Title: Lipidome of 4-month-old PTEN/TP53/CDKN2A/CDKN2B-knockout versus wild-type human brain organoids

Human iPSCs lacking PTEN, TP53, CDKN2A and CDKN2B were made by CRISPR/Cas9 and grown into brain organoids for four months, alongside wild-type controls. Loss of the CDKN2A/B locus removes the p16, p14ARF and p15 cell-cycle brakes on top of the PTEN/TP53 lesions. Whole-organoid lipids were measured by positive-mode LC-MS.

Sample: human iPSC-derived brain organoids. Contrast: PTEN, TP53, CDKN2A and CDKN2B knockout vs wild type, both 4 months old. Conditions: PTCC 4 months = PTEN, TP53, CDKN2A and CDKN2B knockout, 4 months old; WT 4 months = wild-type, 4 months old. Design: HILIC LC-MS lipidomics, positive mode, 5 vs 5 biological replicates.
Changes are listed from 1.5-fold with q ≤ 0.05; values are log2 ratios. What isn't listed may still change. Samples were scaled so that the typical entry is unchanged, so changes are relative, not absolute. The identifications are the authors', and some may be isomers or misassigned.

Of 183 compounds tested, 60 were higher and 16 lower in “PTCC 4 months” than in “WT 4 months”.

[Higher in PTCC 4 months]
metabolite,log2_ratio,same_direction_in
TG 58:11,+3.2,5/5
TG 56:9,+2.2,5/5
TG 58:10,+2.2,5/5
TG 50:4,+2.1,5/5
TG 54:8,+2.1,5/5
TG 48:3,+2.0,5/5
TG 58:9,+2.0,5/5
TG 52:4,+1.9,5/5
TG 52:5,+1.9,5/5
TG 54:6,+1.9,5/5
TG 56:8,+1.9,5/5
TG 54:7,+1.9,5/5
TG 56:7,+1.8,5/5
TG 54:5,+1.8,5/5
TG 58:8,+1.7,5/5
TG 56:6,+1.7,5/5
DG 34:0,+1.7,5/5
TG 52:0,+1.7,5/5
TG 58:7,+1.7,5/5
TG 52:1,+1.7,5/5
TG 50:3,+1.7,5/5
TG 52:3,+1.7,5/5
TG 54:2,+1.6,5/5
TG 48:2,+1.6,5/5
TG 54:4,+1.6,5/5
TG 54:1,+1.6,5/5
TG 54:3,+1.6,5/5
TG 56:5,+1.6,5/5
TG 52:2,+1.6,5/5
TG 50:2,+1.5,5/5
TG 56:1,+1.5,5/5
TG 58:6,+1.5,5/5
DG 36:2,+1.5,5/5
TG 50:0,+1.5,5/5
TG 50:1,+1.5,5/5
TG 54:0,+1.4,5/5
TG 56:4,+1.3,5/5
DG 34:1,+1.3,5/5
TG 48:1,+1.3,5/5
TG 56:3,+1.3,5/5
DG 32:0,+1.2,5/5
TG 58:5,+1.2,5/5
PC 40:8,+1.1,5/5
TG 56:2,+1.0,5/5
TG 58:4,+1.0,5/5
LPC O-16:1,+1.0,5/5
TG 58:2,+1.0,5/5
TG 58:3,+0.9,5/5
Cer 18:1;O/22:1,+0.9,5/5
Cer 18:1;O2/20:0,+0.9,5/5
PC 34:4,+0.9,5/5
TG 48:0,+0.9,5/5
Cer 18:1;O2/22:1,+0.9,5/5
PC 38:7,+0.9,5/5
Cer 18:0;O2/22:1 or Cer 18:1;O2/22:0,+0.8,5/5
PC 38:0,+0.7,5/5
LPC O-20:5,+0.7,5/5
PC 38:1,+0.7,5/5
PC 36:0,+0.6,5/5
Sphingosine,+0.6,5/5

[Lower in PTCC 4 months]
molecule,log2_ratio,same_direction_in
1-Deoxymethylsphinganine,-3.1,5/5
SM 18:1;O2/18:1,-2.2,5/5
SM 18:1;O2/18:0,-1.7,5/5
Cer 18:1;O2/20:4,-1.5,5/5
PC O-32:0,-1.5,5/5
MG 16:0,-1.5,5/5
SM 18:1;O2/20:0,-1.4,5/5
PC O-28:0,-1.4,5/5
SM 18:1;O2/16:1,-1.4,5/5
LPC 22:0,-1.4,5/5
SM 18:1;O2/16:0,-1.3,5/5
Cer 18:1;O/18:0 or Cer 18:0;O/18:1,-1.3,5/5
LPC 20:5,-1.3,5/5
PC O-34:1,-1.3,5/5
PC O-36:4,-1.2,5/5
PC O-30:0,-1.1,5/5

Increases are almost entirely triacylglycerols, led by very unsaturated TG 58:11, TG 56:9 and TG 58:10. DG 34:0 also rises. Decreases include 1-deoxymethylsphinganine, several sphingomyelins, ether-linked phosphatidylcholines and MG 16:0, pointing to lower sphingomyelin and ether-lipid levels in the tumour-like organoids.